## C0PGU8, Glycerophosphodiester phosphodiesterase GDPDL3 in Zea mays

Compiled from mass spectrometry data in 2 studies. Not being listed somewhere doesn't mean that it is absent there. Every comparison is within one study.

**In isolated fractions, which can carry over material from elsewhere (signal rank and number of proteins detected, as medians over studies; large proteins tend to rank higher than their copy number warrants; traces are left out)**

* root apoplast, apoplastic fluid  #140 of 1200 (1 study)
* leaf, depleted of abundant proteins  #510 of 2100 (1 study)

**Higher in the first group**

* drought (10 days) vs well-watered, in inbred B73, in RuBisCO-depleted leaf extracts of maize inbred B73: 1.6x (n=3)